== PBLD – Phenazine biosynthesis like protein domain containing in Macaca fascicularis ==

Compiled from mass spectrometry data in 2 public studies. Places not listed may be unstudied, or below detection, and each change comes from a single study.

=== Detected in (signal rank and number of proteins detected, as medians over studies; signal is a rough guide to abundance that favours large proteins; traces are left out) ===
spinal cord — #2300 of 5200 (1 study)
cerebral cortex — #2700 of 5300 (1 study)

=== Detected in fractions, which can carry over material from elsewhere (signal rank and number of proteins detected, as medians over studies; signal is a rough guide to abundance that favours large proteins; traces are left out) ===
cerebral cortex, synaptosomes — #2000 of 7900 (1 study)